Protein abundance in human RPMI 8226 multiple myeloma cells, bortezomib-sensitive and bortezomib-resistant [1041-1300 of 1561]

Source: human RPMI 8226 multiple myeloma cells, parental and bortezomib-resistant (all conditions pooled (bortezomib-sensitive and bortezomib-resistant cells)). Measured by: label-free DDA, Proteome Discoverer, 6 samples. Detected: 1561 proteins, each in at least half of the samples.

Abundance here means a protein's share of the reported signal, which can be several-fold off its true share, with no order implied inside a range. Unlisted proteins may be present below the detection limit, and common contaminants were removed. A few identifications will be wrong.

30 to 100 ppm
c-Myc-binding protein (A0A087WV05); Alpha-1B-glycoprotein (A1BG) [P04217]; Lysophosphatidylserine lipase ABHD12 (ABHD12) [Q8N2K0]; ABHD14A-ACY1 readthrough (ABHD14A-ACY1) [A0A1B0GW23]; Complex I assembly factor ACAD9, mitochondrial (ACAD9) [Q9H845]; Acyl-coenzyme A thioesterase 13 (ACOT13) [Q9NPJ3]; Alpha-centractin (ACTR1A) [P61163]; Adenosine deaminase (ADA) [P00813]; Adenylosuccinate lyase (ADSL) [A0A0A6YY92].
Aflatoxin B1 aldehyde reductase member 2 (AKR7A2) [O43488]; Delta-1-pyrroline-5-carboxylate synthase (ALDH18A1) [P54886]; 4-trimethylaminobutyraldehyde dehydrogenase (ALDH9A1) [P49189]; Annexin A1 (ANXA1) [P04083]; AP-1 complex subunit beta-1 (AP1B1) [Q10567]; Apoptosis inhibitor 5 (API5) [Q9BZZ5]; MICOS complex subunit MIC26 (APOO) [Q9BUR5]; ADP-ribosylation factor GTPase-activating protein 2 (ARFGAP2) [Q8N6H7]; Rho guanine nucleotide exchange factor 2 (ARHGEF2) [V9GYM8].
Actin-related protein 2/3 complex subunit 4 (ARPC4) [P59998]; Arylsulfatase A (ARSA) [A0A0C4DFZ2]; Ubiquitin-like-conjugating enzyme ATG3 (ATG3) [Q9NT62]; Endoplasmic reticulum transmembrane helix translocase (ATP13A1) [Q9HD20]; V-type proton ATPase subunit E 1 (ATP6V1E1) [P36543]; Ataxin-2-like protein (ATXN2L) [Q8WWM7]; Large proline-rich protein BAG6 (BAG6) [P46379]; BRCA2 and CDKN1A-interacting protein (BCCIP) [Q9P287]; Bcl-2-associated transcription factor 1 (BCLAF1) [Q9NYF8].
Ribosome biogenesis protein BOP1 (BOP1) [Q14137]; Mitotic checkpoint protein BUB3 (BUB3) [O43684]; MICOS complex subunit MIC13 (C19orf70) [A0A140TA86]; Calpain-1 catalytic subunit (CAPN1) [P07384]; Caspase-8 (CASP8) [Q14790]; Cell division cycle and apoptosis regulator protein 1 (CCAR1) [Q8IX12]; CD320 antigen (CD320) [Q9NPF0]; Coiled-coil-helix-coiled-coil-helix domain-containing protein 2 (CHCHD2) [Q9Y6H1]; MICOS complex subunit (CHCHD6) [J3QTA6].
Calcium homeostasis endoplasmic reticulum protein (CHERP) [J3QK89]; Charged multivesicular body protein 4b (CHMP4B) [Q9H444]; Anamorsin (CIAPIN1) [Q6FI81]; Clathrin interactor 1 (CLINT1) [Q14677]; 2',3'-cyclic-nucleotide 3'-phosphodiesterase (CNP) [P09543]; Cytochrome c oxidase assembly factor 3 homolog, mitochondrial (COA3) [Q9Y2R0]; Bifunctional coenzyme A synthase (COASY) [Q13057]; Procollagen galactosyltransferase 1 (COLGALT1) [Q8NBJ5]; Coatomer subunit beta' (COPB2) [P35606].
Cytochrome c oxidase subunit 6C (COX6C) [P09669]; Oxygen-dependent coproporphyrinogen-III oxidase, mitochondrial (CPOX) [P36551]; Cleavage and polyadenylation specificity factor subunit 2 (CPSF2) [Q9P2I0]; Cysteine-rich protein 1 (CRIP1) [P50238]; Cytoplasmic FMR1-interacting protein 1 (CYFIP1) [Q7L576]; m7GpppX diphosphatase (DCPS) [Q96C86]; Dynactin subunit 2 (DCTN2) [Q13561]; ATP-dependent RNA helicase DDX18 (DDX18) [Q9NVP1]; Probable ATP-dependent RNA helicase DDX27 (DDX27) [Q96GQ7].
ATP-dependent RNA helicase DDX39A (DDX39A) [O00148]; ATP-dependent RNA helicase DDX42 (DDX42) [Q86XP3]; H/ACA ribonucleoprotein complex subunit DKC1 (DKC1) [O60832]; Scavenger receptor cysteine-rich domain-containing protein DMBT1 (DMBT1) [Q9UGM3]; Mitochondrial import inner membrane translocase subunit TIM14 (DNAJC19) [Q96DA6]; DNA (cytosine-5)-methyltransferase 1 (DNMT1) [P26358]; Developmentally-regulated GTP-binding protein 1 (DRG1) [Q9Y295]; E3 ubiquitin-protein ligase DTX3L (DTX3L) [Q8TDB6]; Enoyl-CoA hydratase, mitochondrial (ECHS1) [P30084].
EH domain-containing protein 1 (EHD1) [Q9H4M9]; Eukaryotic translation initiation factor 1 (EIF1) [K7EM18]; Eukaryotic translation initiation factor 2 subunit 1 (EIF2S1) [P05198]; Eukaryotic translation initiation factor 2 subunit 2 (EIF2S2) [P20042]; Eukaryotic translation initiation factor 2 subunit 3 (EIF2S3) [P41091]; Eukaryotic translation initiation factor 3 subunit E (EIF3E) [P60228]; Eukaryotic translation initiation factor 3 subunit F (EIF3F) [O00303]; Eukaryotic translation initiation factor 3 subunit G (EIF3G) [O75821]; Eukaryotic translation initiation factor 3 subunit H (EIF3H) [B3KS98].
Eukaryotic translation initiation factor 3 subunit J (EIF3J) [O75822]; Eukaryotic initiation factor 4A-III (EIF4A3) [P38919]; Eukaryotic translation initiation factor 4 gamma 3 (EIF4G3) [A0A0U1RQK7]; Eukaryotic translation initiation factor 5 (EIF5) [P55010]; ER membrane protein complex subunit 2 (EMC2) [Q15006]; Emerin (EMD) [P50402]; Beta-enolase (ENO3) [P13929]; Erlin-2 (ERLIN2) [O94905]; Extended synaptotagmin-1 (ESYT1) [Q9BSJ8].
Oxaloacetate tautomerase FAHD1, mitochondrial (FAHD1) [Q6P587]; Fibulin-1 (FBLN1) [P23142]; Four and a half LIM domains protein 1 (FHL1) [Q13642]; Peptidyl-prolyl cis-trans isomerase FKBP4 (FKBP4) [Q02790]; Vascular endothelial growth factor receptor 3 (FLT4) [P35916]; Ferritin heavy chain (FTH1) [P02794]; Large ribosomal subunit protein mL64 (GADD45GIP1) [Q8TAE8]; Polypeptide N-acetylgalactosaminyltransferase 2 (GALNT2) [Q10471]; Glyoxalase domain-containing protein 4 (GLOD4) [F6TLX2].
Glutaredoxin-3 (GLRX3) [O76003]; Glutaredoxin-related protein 5, mitochondrial (GLRX5) [Q86SX6]; GDP-mannose 4,6 dehydratase (GMDS) [O60547]; Aspartate aminotransferase, cytoplasmic (GOT1) [P17174]; Glutathione peroxidase 3 (GPX3) [P22352]; Glutamate-rich WD repeat-containing protein 1 (GRWD1) [Q9BQ67]; DnaJ homolog subfamily C member 14 (H0YHG0); Histone H1.0 (H1-0) [P07305]; Histone H3-7 (H3-7) [Q5TEC6].
HLA class II histocompatibility antigen, DP beta 1 chain (HLA-DPB1) [P04440]; Heme oxygenase 1 (HMOX1) [P09601]; Hsp70-binding protein 1 (HSPBP1) [Q9NZL4]; 17S U2 SnRNP complex component HTATSF1 (HTATSF1) [O43719]; Antiviral innate immune response effector IFIT1 (IFIT1) [P09914]; Interferon-induced protein with tetratricopeptide repeats 3 (IFIT3) [O14879]; Inner centromere protein (INCENP) [Q9NQS7]; Protein inscuteable homolog (INSC) [Q1MX18]; Importin-5 (IPO5) [O00410].
Interferon regulatory factor 4 (IRF4) [Q15306]; Ubiquitin-like protein ISG15 (ISG15) [P05161]; La-related protein 1 (LARP1) [Q6PKG0]; Leupaxin (LPXN) [O60711]; Complex III assembly factor LYRM7 (LYRM7) [Q5U5X0]; Protein mago nashi homolog (MAGOH) [P61326]; Mitogen-activated protein kinase 3 (MAPK3) [P27361]; Methyltransferase-like protein 7A (METTL7A) [H0YI09]; Protein MIX23 (MIX23) [Q4VC31].
Large ribosomal subunit protein bL17m (MRPL17) [Q9NRX2]; Large ribosomal subunit protein uL18m (MRPL18) [Q9H0U6]; Large ribosomal subunit protein uL23m (MRPL23) [Q16540]; Large ribosomal subunit protein mL39 (MRPL39) [Q9NYK5]; 39S ribosomal protein L45, mitochondrial (MRPL45) [A0A087X2D5]; Large ribosomal subunit protein mL46 (MRPL46) [Q9H2W6]; Large ribosomal subunit protein mL49 (MRPL49) [Q13405]; Large ribosomal subunit protein mL62 (MRPL58) [Q14197]; Small ribosomal subunit protein mS31 (MRPS31) [Q92665].
28S ribosomal protein S7, mitochondrial (MRPS7) [J3QLS3]; DNA mismatch repair protein Msh2 (MSH2) [P43246]; Mitochondrial peptide methionine sulfoxide reductase (MSRA) [Q9UJ68]; Myosin light chain kinase family member 4 (MYLK4) [Q86YV6]; Unconventional myosin-Ie (MYO1E) [Q12965]; N-alpha-acetyltransferase 10 (NAA10) [P41227]; NEDD8-activating enzyme E1 regulatory subunit (NAE1) [Q13564]; Condensin complex subunit 3 (NCAPG) [Q9BPX3]; BOS complex subunit NCLN (NCLN) [Q969V3].
NADH dehydrogenase [ubiquinone] 1 alpha subcomplex assembly factor 3 (NDUFAF3) [Q9BU61]; NADH-ubiquinone oxidoreductase 75 kDa subunit, mitochondrial (NDUFS1) [P28331]; NADH dehydrogenase [ubiquinone] iron-sulfur protein 2, mitochondrial (NDUFS2) [O75306]; NADH dehydrogenase [ubiquinone] iron-sulfur protein 6, mitochondrial (NDUFS6) [O75380]; NADH dehydrogenase [ubiquinone] iron-sulfur protein 8, mitochondrial (NDUFS8) [O00217]; Neurofilament heavy polypeptide (NEFH) [P12036]; Negative elongation factor E (NELFE) [P18615]; H/ACA ribonucleoprotein complex subunit 2 (NHP2) [Q9NX24]; Omega-amidase NIT2 (NIT2) [Q9NQR4].
Glycylpeptide N-tetradecanoyltransferase 1 (NMT1) [P30419]; 28S rRNA (cytosine-C(5))-methyltransferase (NSUN5) [Q96P11]; Cancer-related nucleoside-triphosphatase (NTPCR) [Q5TDF0]; Nucleobindin-1 (NUCB1) [Q02818]; Nuclear mitotic apparatus protein 1 (NUMA1) [Q14980]; Nuclear pore complex protein Nup155 (NUP155) [O75694]; Nucleoporin NUP35 (NUP35) [Q8NFH5]; Nuclear pore complex protein Nup50 (NUP50) [Q9UKX7]; Nuclear pore glycoprotein p62 (NUP62) [P37198].
Nuclear pore complex protein Nup98-Nup96 (NUP98) [P52948]; Dynamin-like GTPase OPA1, mitochondrial (OPA1) [O60313]; Polyadenylate-binding protein 4 (PABPC4) [Q13310]; Protein mono-ADP-ribosyltransferase PARP9 (PARP9) [Q8IXQ6]; Protein polybromo-1 (PBRM1) [Q86U86]; Programmed cell death protein 6 (PDCD6) [O75340]; 2',5'-phosphodiesterase 12 (PDE12) [Q6L8Q7]; Protein disulfide-isomerase A5 (PDIA5) [Q14554]; Phosphoribosylformylglycinamidine synthase (PFAS) [O15067].
Prefoldin subunit 1 (PFDN1) [O60925]; ATP-dependent 6-phosphofructokinase, liver type (PFKL) [P17858]; 6-phosphogluconolactonase (PGLS) [O95336]; Glycerol-3-phosphate phosphatase (PGP) [A6NDG6]; Membrane-associated progesterone receptor component 1 (PGRMC1) [O00264]; Membrane-associated progesterone receptor component 2 (PGRMC2) [O15173]; Polymeric immunoglobulin receptor (PIGR) [P01833]; Phosphatidylinositol 5-phosphate 4-kinase type-2 alpha (PIP4K2A) [P48426]; Perilipin-3 (PLIN3) [O60664].
Purine nucleoside phosphorylase (PNP) [P00491]; Polymerase delta-interacting protein 2 (POLDIP2) [Q9Y2S7]; DNA-directed RNA polymerases I, II, and III subunit RPABC1 (POLR2E) [P19388]; Inorganic pyrophosphatase 2, mitochondrial (PPA2) [Q9H2U2]; Serine/threonine-protein phosphatase PP1-beta catalytic subunit (PPP1CB) [P62140]; Pre-mRNA-processing-splicing factor 8 (PRPF8) [Q6P2Q9]; PC4 and SFRS1-interacting protein (PSIP1) [O75475]; Proteasome subunit alpha type (PSMA2) [A0A024RA52]; Proteasome subunit alpha type-3 (PSMA3) [P25788].
Proteasome subunit beta type-8 (PSMB8) [P28062]; 26S proteasome non-ATPase regulatory subunit 10 (PSMD10) [O75832]; 26S proteasome non-ATPase regulatory subunit 3 (PSMD3) [O43242]; 26S proteasome non-ATPase regulatory subunit 8 (PSMD8) [P48556]; 26S proteasome non-ATPase regulatory subunit 9 (PSMD9) [O00233]; Polypyrimidine tract-binding protein 2 (PTBP2) [Q9UKA9]; Serine/threonine-protein phosphatase 2A activator (PTPA) [Q15257]; Pseudouridylate synthase 1 homolog (PUS1) [Q9Y606]; Pyrroline-5-carboxylate reductase 1, mitochondrial (PYCR1) [P32322].
Dihydropteridine reductase (QDPR) [P09417]; Ras-related protein Rab-14 (RAB14) [P61106]; Ras-related protein Rab-15 (RAB15) [P59190]; Putative Ras-related protein Rab-1C (RAB1C) [Q92928]; Ribonucleoprotein PTB-binding 1 (RAVER1) [E9PAU2]; RNA-binding protein 12 (RBM12) [Q9NTZ6]; Replication factor C subunit 1 (RFC1) [P35251]; Replication factor C subunit 4 (RFC4) [P35249]; E3 ubiquitin-protein ligase RING1 (RING1) [Q06587].
mRNA-capping enzyme (RNGTT) [O60942]; Aminopeptidase B (RNPEP) [Q9H4A4]; RNA-binding protein RO60 (RO60) [P10155]; Replication protein A 14 kDa subunit (RPA3) [P35244]; Large ribosomal subunit protein eL15 (RPL15) [P61313]; Large ribosomal subunit protein eL20 (RPL18A) [Q02543]; Large ribosomal subunit protein uL29 (RPL35) [P42766]; Large ribosomal subunit protein eL43 (RPL37A) [P61513]; Large ribosomal subunit protein uL2 (RPL8) [P62917].
Regulation of nuclear pre-mRNA domain-containing protein 1B (RPRD1B) [Q9NQG5]; Ribosomal L1 domain-containing protein 1 (RSL1D1) [O76021]; Protein S100-A9 (S100A9) [P06702]; Histone deacetylase complex subunit SAP18 (SAP18) [O00422]; Scavenger receptor class B member 1 (SCARB1) [Q8WTV0]; Protein SCO1 homolog, mitochondrial (SCO1) [O75880]; Retinoid-inducible serine carboxypeptidase (SCPEP1) [Q9HB40]; Stromal cell-derived factor 2 (SDF2) [Q99470]; Vesicle-trafficking protein SEC22b (SEC22B) [O75396].
Protein transport protein Sec61 subunit beta (SEC61B) [P60468]; Septin-9 (SEPTIN9) [Q9UHD8]; Splicing factor 1 (SF1) [Q15637]; Electrogenic aspartate/glutamate antiporter SLC25A12, mitochondrial (SLC25A12) [O75746]; Electrogenic aspartate/glutamate antiporter SLC25A13, mitochondrial (SLC25A13) [Q9UJS0]; Schlafen family member 5 (SLFN5) [Q08AF3]; SWI/SNF-related matrix-associated actin-dependent regulator of chromatin subfamily E member 1 (SMARCE1) [Q969G3]; Structural maintenance of chromosomes protein 2 (SMC2) [O95347]; Spermine synthase (SMS) [P52788].
WD40 repeat-containing protein SMU1 (SMU1) [Q2TAY7]; U1 small nuclear ribonucleoprotein A (SNRPA) [P09012]; Sorting nexin-2 (SNX2) [O60749]; Serine-threonine kinase receptor-associated protein (STRAP) [Q9Y3F4]; Synaptogyrin-2 (SYNGR2) [O43760]; Translational activator of cytochrome c oxidase 1 (TACO1) [Q9BSH4]; Threonine--tRNA ligase 1, cytoplasmic (TARS1) [P26639]; Treacle protein (TCOF1) [Q13428]; Telomeric repeat-binding factor 2-interacting protein 1 (TERF2IP) [Q9NYB0].
Thimet oligopeptidase (THOP1) [P52888]; Thymocyte nuclear protein 1 (THYN1) [Q9P016]; TIR domain-containing adapter molecule 2 (TICAM2) [Q86XR7]; Mitochondrial import inner membrane translocase subunit Tim10 (TIMM10) [P62072]; Mitochondrial import inner membrane translocase subunit TIM50 (TIMM50) [Q3ZCQ8]; Thymidine kinase (TK1) [K7ERV3]; Thioredoxin-related transmembrane protein 1 (TMX1) [Q9H3N1]; Thioredoxin-related transmembrane protein 2 (TMX2) [Q9Y320]; Tropomyosin alpha-4 chain (TPM4) [P67936].
tRNA methyltransferase 10 homolog C (TRMT10C) [Q7L0Y3]; Translin (TSN) [Q15631]; Thiosulfate:glutathione sulfurtransferase (TSTD1) [Q8NFU3]; Tetratricopeptide repeat protein 1 (TTC1) [Q99614]; U2 snRNP-associated SURP motif-containing protein (U2SURP) [O15042]; UDP-N-acetylhexosamine pyrophosphorylase (UAP1) [Q16222]; Ubiquitin-conjugating enzyme E2 E1 (UBE2E1) [P51965]; Ubiquitin-conjugating enzyme E2 K (UBE2K) [P61086]; Ubiquitin-like protein 5 (UBL5) [Q9BZL1].
UBX domain-containing protein 1 (UBXN1) [Q04323]; Regulator of nonsense transcripts 1 (UPF1) [Q92900]; General vesicular transport factor p115 (USO1) [O60763]; Vesicle-associated membrane protein-associated protein B/C (VAPB) [O95292]; Vinculin (VCL) [P18206]; 5'-3' exoribonuclease 2 (XRN2) [Q9H0D6]; Zinc finger CCCH domain-containing protein 15 (ZC3H15) [Q8WU90]; Zinc finger CCCH-type antiviral protein 1 (ZC3HAV1) [C9J6P4].